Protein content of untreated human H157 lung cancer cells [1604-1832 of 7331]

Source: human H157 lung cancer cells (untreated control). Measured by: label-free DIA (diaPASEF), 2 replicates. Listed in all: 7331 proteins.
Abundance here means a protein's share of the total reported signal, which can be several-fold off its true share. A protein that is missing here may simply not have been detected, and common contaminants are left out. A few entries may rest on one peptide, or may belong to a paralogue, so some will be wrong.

| gene | protein name | abundance (%) |
| --- | --- | --- |
| YKT6 | Synaptobrevin homolog YKT6 | 0.011 |
| UBTF | Nucleolar transcription factor 1 | 0.011 |
| HSD17B11 | Estradiol 17-beta-dehydrogenase 11 | 0.011 |
| SPRYD4 | SPRY domain-containing protein 4 | 0.011 |
| THOC2 | THO complex subunit 2 | 0.011 |
| RAD23A | UV excision repair protein RAD23 homolog A | 0.011 |
| MYLK2 | Myosin light chain kinase 2, skeletal/cardiac muscle | 0.011 |
| RBBP4 | Histone-binding protein RBBP4 | 0.011 |
| TMEM11 | Transmembrane protein 11, mitochondrial | 0.011 |
| SLC30A7 | Zinc transporter 7 | 0.011 |
| BZW2 | eIF5-mimic protein 1 | 0.011 |
| PYGL | Glycogen phosphorylase, liver form | 0.011 |
| PRKCA | Protein kinase C alpha type | 0.011 |
| TJP1 | Tight junction protein 1 | 0.011 |
| PTPN11 | Tyrosine-protein phosphatase non-receptor type 11 | 0.011 |
| IFT27 | Intraflagellar transport protein 27 homolog | 0.011 |
| SLC22A3 | Solute carrier family 22 member 3 | 0.011 |
| TSPAN3 | Tetraspanin-3 | 0.011 |
| BRK1 | Protein BRICK1 | 0.011 |
| MTHFS | 5-formyltetrahydrofolate cyclo-ligase | 0.011 |
| MRPL15 | Large ribosomal subunit protein uL15m | 0.011 |
| UPP1 | Uridine phosphorylase 1 | 0.011 |
| TPM2 | Tropomyosin beta chain | 0.011 |
| BPNT1 | 3'(2'),5'-bisphosphate nucleotidase 1 | 0.011 |
| LAP3 | Cytosol aminopeptidase | 0.011 |
| ADAM10 | Disintegrin and metalloproteinase domain-containing protein 10 | 0.011 |
| GNAI2 | Guanine nucleotide-binding protein G(i) subunit alpha-2 | 0.011 |
| CLIP1 | CAP-Gly domain-containing linker protein 1 | 0.011 |
| MRPS27 | Small ribosomal subunit protein mS27 | 0.011 |
| NTMT1 | N-terminal Xaa-Pro-Lys N-methyltransferase 1 | 0.011 |
| GBE1 | 1,4-alpha-glucan-branching enzyme | 0.011 |
| SYAP1 | Synapse-associated protein 1 | 0.011 |
| WASHC5 | WASH complex subunit 5 | 0.011 |
| TWF1 | Twinfilin-1 | 0.011 |
| NEK9 | Serine/threonine-protein kinase Nek9 | 0.011 |
| ESYT2 | Extended synaptotagmin-2 | 0.011 |
| ITGB2 | Integrin beta-2 | 0.011 |
| RBM14 | RNA-binding protein 14 | 0.011 |
| MRPL9 | Large ribosomal subunit protein bL9m | 0.011 |
| MSH6 | DNA mismatch repair protein Msh6 | 0.011 |
| ABCC2 | ATP-binding cassette sub-family C member 2 | 0.011 |
| USP9X | Ubiquitin carboxyl-terminal hydrolase 9X | 0.011 |
| HEBP1 | Heme-binding protein 1 | 0.011 |
| CYSTM1 | Cysteine-rich and transmembrane domain-containing protein 1 | 0.011 |
| RSU1 | Ras suppressor protein 1 | 0.011 |
| NLRP2 | NACHT, LRR and PYD domains-containing protein 2 | 0.011 |
| CMAS | N-acylneuraminate cytidylyltransferase | 0.011 |
| HUWE1 | E3 ubiquitin-protein ligase HUWE1 | 0.011 |
| LMAN2L | VIP36-like protein | 0.011 |
| PITRM1 | Presequence protease, mitochondrial | 0.011 |
| MRPS11 | Small ribosomal subunit protein uS11m | 0.011 |
| PGM2 | Phosphopentomutase | 0.011 |
| PSMD10 | 26S proteasome non-ATPase regulatory subunit 10 | 0.011 |
| NCLN | BOS complex subunit NCLN | 0.011 |
| GRSF1 | G-rich sequence factor 1 | 0.011 |
| LMCD1 | LIM and cysteine-rich domains protein 1 | 0.011 |
| CD59 | CD59 glycoprotein | 0.011 |
| MAP1LC3B2 | Microtubule-associated protein 1 light chain 3 beta 2 | 0.011 |
| ZZEF1 | Zinc finger ZZ-type and EF-hand domain-containing protein 1 | 0.011 |
| MRPL16 | Large ribosomal subunit protein uL16m | 0.011 |
| SHMT1 | Serine hydroxymethyltransferase, cytosolic | 0.011 |
| HDAC1 | Histone deacetylase 1 | 0.011 |
| NDUFA10 | NADH dehydrogenase [ubiquinone] 1 alpha subcomplex subunit 10, mitochondrial | 0.011 |
| SF3B4 | Splicing factor 3B subunit 4 | 0.011 |
| HINT2 | Adenosine 5'-monophosphoramidase HINT2 | 0.011 |
| NCKAP1 | Nck-associated protein 1 | 0.011 |
| TRNT1 | CCA tRNA nucleotidyltransferase 1, mitochondrial | 0.011 |
| HSDL2 | Hydroxysteroid dehydrogenase-like protein 2 | 0.011 |
| PODXL | Podocalyxin | 0.011 |
| YARS2 | Tyrosine--tRNA ligase, mitochondrial | 0.011 |
| NUP107 | Nuclear pore complex protein Nup107 | 0.011 |
| PURA | Transcriptional activator protein Pur-alpha | 0.011 |
| UCHL5 | Ubiquitin carboxyl-terminal hydrolase isozyme L5 | 0.011 |
| STX4 | Syntaxin-4 | 0.011 |
| ALDOC | Fructose-bisphosphate aldolase C | 0.011 |
| GNPNAT1 | Glucosamine 6-phosphate N-acetyltransferase | 0.011 |
| AGPS | Alkyldihydroxyacetonephosphate synthase, peroxisomal | 0.011 |
| RBM28 | RNA-binding protein 28 | 0.011 |
| HAGH | Hydroxyacylglutathione hydrolase, mitochondrial | 0.011 |
| GTF3C1 | General transcription factor 3C polypeptide 1 | 0.011 |
| DERA | Deoxyribose-phosphate aldolase | 0.011 |
| CUL4B | Cullin-4B | 0.011 |
| KRR1 | KRR1 small subunit processome component homolog | 0.011 |
| ARSL | Arylsulfatase L | 0.011 |
| TSPAN6 | Tetraspanin-6 | 0.011 |
| SRP54 | Signal recognition particle subunit SRP54 | 0.011 |
| STK24 | Serine/threonine-protein kinase 24 | 0.011 |
| TRA2A | Transformer-2 protein homolog alpha | 0.011 |
| CFAP20 | Cilia- and flagella-associated protein 20 | 0.011 |
| VASP | Vasodilator-stimulated phosphoprotein | 0.011 |
| UBE2Z | Ubiquitin-conjugating enzyme E2 Z | 0.011 |
| SUCLA2 | Succinate--CoA ligase [ADP-forming] subunit beta, mitochondrial | 0.011 |
| RPA3 | Replication protein A 14 kDa subunit | 0.011 |
| MAP7 | Ensconsin | 0.011 |
| CLINT1 | Clathrin interactor 1 | 0.011 |
| PITPNB | Phosphatidylinositol transfer protein beta isoform | 0.011 |
| CHMP2A | Charged multivesicular body protein 2a | 0.011 |
| PMPCA | Mitochondrial-processing peptidase subunit alpha | 0.011 |
| AHCYL1 | S-adenosylhomocysteine hydrolase-like protein 1 | 0.011 |
| PHF5A | PHD finger-like domain-containing protein 5A | 0.011 |
| PNPO | Pyridoxine-5'-phosphate oxidase | 0.011 |
| PLPBP | Pyridoxal phosphate homeostasis protein | 0.01 |
| SQLE | Squalene monooxygenase | 0.01 |
| B4GALT1 | Beta-1,4-galactosyltransferase 1 | 0.01 |
| COX7A2L | Cytochrome c oxidase subunit 7A2-like, mitochondrial | 0.01 |
| QNG1 | Queuosine 5'-phosphate N-glycosylase/hydrolase | 0.01 |
| IRGQ | Immunity-related GTPase family Q protein | 0.01 |
| APOO | MICOS complex subunit MIC26 | 0.01 |
| EIF4G3 | Eukaryotic translation initiation factor 4 gamma 3 | 0.01 |
| DNAJC9 | DnaJ homolog subfamily C member 9 | 0.01 |
| RRS1 | Ribosome biogenesis regulatory protein homolog | 0.01 |
| AFG3L2 | Mitochondrial inner membrane m-AAA protease component AFG3L2 | 0.01 |
| BYSL | Bystin | 0.01 |
| CAPG | Macrophage-capping protein | 0.01 |
| RPF2 | Ribosome production factor 2 homolog | 0.01 |
| IMP3 | U3 small nucleolar ribonucleoprotein protein IMP3 | 0.01 |
| WASHC4 | WASH complex subunit 4 | 0.01 |
| COX6B1 | Cytochrome c oxidase subunit 6B1 | 0.01 |
| EFL1 | Elongation factor-like GTPase 1 | 0.01 |
| UCHL3 | Ubiquitin carboxyl-terminal hydrolase isozyme L3 | 0.01 |
| RCC2 | Protein RCC2 | 0.01 |
| NUP205 | Nuclear pore complex protein Nup205 | 0.01 |
| NPC1L1 | NPC1-like intracellular cholesterol transporter 1 | 0.01 |
| HDHD5 | Haloacid dehalogenase-like hydrolase domain-containing 5 | 0.01 |
| TMEM126A | Transmembrane protein 126A | 0.01 |
| SHTN1 | Shootin-1 | 0.01 |
| POLE3 | DNA polymerase epsilon subunit 3 | 0.01 |
| TXN2 | Thioredoxin, mitochondrial | 0.01 |
| DCTN1 | Dynactin subunit 1 | 0.01 |
| AKR7A2 | Aflatoxin B1 aldehyde reductase member 2 | 0.01 |
| HGH1 | Protein HGH1 homolog | 0.01 |
| FECH | Ferrochelatase, mitochondrial | 0.01 |
| SEPHS1 | Selenide, water dikinase 1 | 0.01 |
| HGD | Homogentisate 1,2-dioxygenase | 0.01 |
| FAHD1 | Oxaloacetate tautomerase FAHD1, mitochondrial | 0.01 |
| NISCH | Nischarin | 0.01 |
| PFDN5 | Prefoldin subunit 5 | 0.01 |
| L2HGDH | L-2-hydroxyglutarate dehydrogenase, mitochondrial | 0.01 |
| ATAD3A | ATPase family AAA domain-containing protein 3A | 0.01 |
| MCFD2 | Multiple coagulation factor deficiency protein 2 | 0.01 |
| SRSF5 | Serine/arginine-rich splicing factor 5 | 0.01 |
| POFUT1 | GDP-fucose protein O-fucosyltransferase 1 | 0.01 |
| FGF2 | Fibroblast growth factor 2 | 0.01 |
| ATP6AP2 | Renin receptor | 0.01 |
| NPM3 | Nucleoplasmin-3 | 0.01 |
| PDCD10 | Programmed cell death protein 10 | 0.01 |
| ANP32E | Acidic leucine-rich nuclear phosphoprotein 32 family member E | 0.01 |
| SKIC8 | Superkiller complex protein 8 | 0.01 |
| NNT | NAD(P) transhydrogenase, mitochondrial | 0.01 |
| RPL39 | Large ribosomal subunit protein eL39 | 0.01 |
| LARP4 | La-related protein 4 | 0.01 |
| TBRG4 | FAST kinase domain-containing protein 4 | 0.01 |
| ELAC2 | Zinc phosphodiesterase ELAC protein 2 | 0.01 |
| PPP1R7 | Protein phosphatase 1 regulatory subunit 7 | 0.01 |
| MRPL37 | Large ribosomal subunit protein mL37 | 0.01 |
| NUP133 | Nuclear pore complex protein Nup133 | 0.01 |
| LRSAM1 | E3 ubiquitin-protein ligase LRSAM1 | 0.01 |
| ISOC1 | Isochorismatase domain-containing protein 1 | 0.01 |
| CBX5 | Chromobox protein homolog 5 | 0.01 |
| TBCE | Tubulin-specific chaperone E | 0.01 |
| HPGD | 15-hydroxyprostaglandin dehydrogenase [NAD(+)] | 0.01 |
| PTRH2 | Peptidyl-tRNA hydrolase 2, mitochondrial | 0.01 |
| CNN3 | Calponin-3 | 0.01 |
| BUD31 | Protein BUD31 homolog | 0.01 |
| ADSL | Adenylosuccinate lyase | 0.01 |
| PPP3R1 | Calcineurin subunit B type 1 | 0.01 |
| AGTRAP | Type-1 angiotensin II receptor-associated protein | 0.01 |
| LSM5 | U6 snRNA-associated Sm-like protein LSm5 | 0.01 |
| UFL1 | E3 UFM1-protein ligase 1 | 0.01 |
| ACTL6A | Actin-like protein 6A | 0.01 |
| GNS | N-acetylglucosamine-6-sulfatase | 0.01 |
| FHL2 | Four and a half LIM domains protein 2 | 0.01 |
| UBE2V2 | Ubiquitin-conjugating enzyme E2 variant 2 | 0.01 |
| POLR2E | DNA-directed RNA polymerases I, II, and III subunit RPABC1 | 0.01 |
| CLPTM1 | Putative lipid scramblase CLPTM1 | 0.01 |
| HDDC2 | 5'-deoxynucleotidase HDDC2 | 0.01 |
| ERLEC1 | Endoplasmic reticulum lectin 1 | 0.01 |
| MRPL14 | Large ribosomal subunit protein uL14m | 0.01 |
| CAV1 | Caveolin-1 | 0.01 |
| CMBL | Carboxymethylenebutenolidase homolog | 0.01 |
| USP7 | Ubiquitin carboxyl-terminal hydrolase 7 | 0.01 |
| FAM136A | Protein FAM136A | 0.01 |
| CNTN1 | Contactin-1 | 0.01 |
| CEBPZ | CCAAT/enhancer-binding protein zeta | 0.01 |
| MACROH2A2 | Core histone macro-H2A.2 | 0.01 |
| JAK1 | Tyrosine-protein kinase JAK1 | 0.01 |
| GGCT | Gamma-glutamylcyclotransferase | 0.01 |
| PI4K2A | Phosphatidylinositol 4-kinase type 2-alpha | 0.01 |
| SCLY | Selenocysteine lyase | 0.01 |
| EMC4 | ER membrane protein complex subunit 4 | 0.01 |
| NUP98 | Nuclear pore complex protein Nup98-Nup96 | 0.01 |
| CSTF3 | Cleavage stimulation factor subunit 3 | 0.01 |
| SLC25A10 | Mitochondrial dicarboxylate carrier | 0.01 |
| IST1 | IST1 homolog | 0.01 |
| RRAGC | Ras-related GTP-binding protein C | 0.01 |
| STX7 | Syntaxin-7 | 0.01 |
| EXOSC2 | Exosome complex component RRP4 | 0.01 |
| TSG101 | Tumor susceptibility gene 101 protein | 0.01 |
| P4HA1 | Prolyl 4-hydroxylase subunit alpha-1 | 0.01 |
| MVK | Mevalonate kinase | 0.01 |
| STUB1 | E3 ubiquitin-protein ligase CHIP | 0.01 |
| PIP4P1 | Type 1 phosphatidylinositol 4,5-bisphosphate 4-phosphatase | 0.01 |
| DCTN3 | Dynactin subunit 3 | 0.01 |
| SH3GL1 | Endophilin-A2 | 0.01 |
| PDLIM5 | PDZ and LIM domain protein 5 | 0.01 |
| MRPL44 | Large ribosomal subunit protein mL44 | 0.01 |
| SLC30A1 | Proton-coupled zinc antiporter SLC30A1 | 0.01 |
| PTPN1 | Tyrosine-protein phosphatase non-receptor type 1 | 0.01 |
| HP1BP3 | Heterochromatin protein 1-binding protein 3 | 0.0099 |
| ARFIP1 | Arfaptin-1 | 0.0099 |
| CARHSP1 | Calcium-regulated heat-stable protein 1 | 0.0099 |
| ITGAV | Integrin alpha-V | 0.0099 |
| NUP210 | Nuclear pore membrane glycoprotein 210 | 0.0099 |
| PMPCB | Mitochondrial-processing peptidase subunit beta | 0.0099 |
| LSM6 | U6 snRNA-associated Sm-like protein LSm6 | 0.0099 |
| IREB2 | Iron-responsive element-binding protein 2 | 0.0099 |
| PFKL | ATP-dependent 6-phosphofructokinase, liver type | 0.0099 |
| MT-ND2 | NADH-ubiquinone oxidoreductase chain 2 | 0.0099 |
| MACF1 | Microtubule-actin cross-linking factor 1, isoforms 1/2/3/4/5 | 0.0099 |
| TRIP10 | Cdc42-interacting protein 4 | 0.0099 |
| INTS1 | Integrator complex subunit 1 | 0.0099 |
| PGM3 | Phosphoacetylglucosamine mutase | 0.0099 |
| EMC2 | ER membrane protein complex subunit 2 | 0.0099 |
| SNW1 | SNW domain-containing protein 1 | 0.0099 |
| MTA2 | Metastasis-associated protein MTA2 | 0.0099 |
| RHOB | Rho-related GTP-binding protein RhoB | 0.0098 |
| CEBPB | CCAAT/enhancer-binding protein beta | 0.0098 |
| PAK4 | Serine/threonine-protein kinase PAK 4 | 0.0098 |
| PTK2 | Focal adhesion kinase 1 | 0.0098 |